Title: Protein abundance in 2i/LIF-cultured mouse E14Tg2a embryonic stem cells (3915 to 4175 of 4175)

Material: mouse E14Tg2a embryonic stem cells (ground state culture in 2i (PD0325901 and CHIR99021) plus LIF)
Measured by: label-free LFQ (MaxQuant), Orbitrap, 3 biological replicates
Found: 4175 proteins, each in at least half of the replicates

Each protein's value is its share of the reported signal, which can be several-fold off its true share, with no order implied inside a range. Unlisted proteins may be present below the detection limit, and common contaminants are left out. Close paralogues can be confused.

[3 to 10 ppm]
Aagab
Abcg2
Adam10
Adat3
Agpat2
Aif1l
Ankrd27
Anxa8
Apool
Arhgap35
Arid3b
Bak1
Bles03
Bnip1
Btrc
Ca13
Camsap1
Casp6
Ccdc77
Ccne1
Cdc26
Cdc42bpb
Cdk13
Cep43
Coa5
Col18a1
Coprs
Coq3
Creld1
Crygd/Cryge/Crygf
Cwc25
Cyb5r4
Dcp2
Dennd4c
Derl2
Dhrs13
Dhx35
Donson
Dph2
Dph5
Ears2
Echdc2
Epcam
Epha4
Ess2
Fbxo6
Fbxw8
Fcsk
Fiz1
Flad1
Gdpgp1
Gk5
Gkap1
Gne
Gng3
Gprasp2
Gpx2
Gstz1
Hira
Hmgcr
Hp1bp3
Hspa13
Ifrd1
Inip
Ino80
Ireb2
Itga3
Jak3
Khdc4
Kiaa2013
Kifbp
Klf5
Lama1
Lcp1
Lipe
Mboat7
Med18
Med24
Mest
Mettl5
Mgmt
Mindy3
Mlst8
Mprip
Mrpl17
Mrpl33
Mtmr14
Mtmr2
Mtnd4
Mtpap
Mtrr
Necap2
Nefl
Nhsl3
Noct
Nsmce2
Nsun5
Nuf2
Odf2
Orc6
Pacs1
Pccb
Phactr4
Pi4kb
Plod2
Pm20d1
Pofut1
Pphln1
Ppp2r5a
Ptgr2
Pxn
Qsox2
Rab3gap1
Rap1a
Rcn2
Rdh13
Recql
Rhox9
Rprd1a
Rpusd3
Scarb2
Sdf2
Sec24d
Sel1l
Selenot
Senp1
Sesn2
Setd6
Setx
Slain2
Slbp
Slc35e1
Smtn
Sorl1
Spns1
Stard3nl
Stat2
Tacc2
Tax1bp1
Tcf7l1
Tfap4
Thap11
Tle5
Tonsl
Tram1
Trappc6b
Trub1
Tspan31
Tubgcp4
Ubac2
Ube2f
Usp16
Vezf1
Vps16
Vps37a
Vps45
Vps53
Xrn1
Zc3h7b
Zmym3
Znf280c
Znf512
Znf568

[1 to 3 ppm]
Abcc1
Abitram
Acy3
Akt1
Ankrd13a
Atg101
Atr
Aup1
Brd9
Ccdc137
Cdc6
Cdk5
Cdyl
Chd7
Clcn3/Clcn5/Clcn4
Coq6
Cox10
Cpt2
Csad
Csnk1g1/Csnk1g3/Csnk1g2
Ctnnal1
Ctsl
Dlg3
Dock5
Dpcd
Dpp4
Dpysl3
Elmo1
Fahd2a
Fam118a
Fam185a
Fbxl20
Fhip2a
Gm14401
Gm9182
Hpdl
Iba57
Ing3
Ints14
Lpin1
Lsr
Mau2
Mdk
Mea1
Med31
Mnd1
Mrgbp
Nanp
Ncaph2
Nceh1
Ndrg3
Ndufaf4
Nrde2
Oxnad1
Oxr1
Pdk1
Phf10
Phf8
Phyh
Piezo1
Pik3cb
Ppp1r12c
Prkra
Prxl2b
Rab34
Ripk3
Rnf25
Rps6ka5
Rpusd4
Rxrb/Rxra/Rxrg
Samd1
Septin10
Setd2
Slc20a2
Slc7a6
Smarcal1
Smpd2
Snx9
Soat1
Sorbs1
Stn1
Susd2
Tbk1
Tmem126b
Tmem131
Trmt13
Ttf1
Uimc1
Usp46
Wdr91
Yae1d1
Zc3hav1l
Zfp975
Zfp976
Znf143
Znf451
Znf462

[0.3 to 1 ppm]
Eif1ad3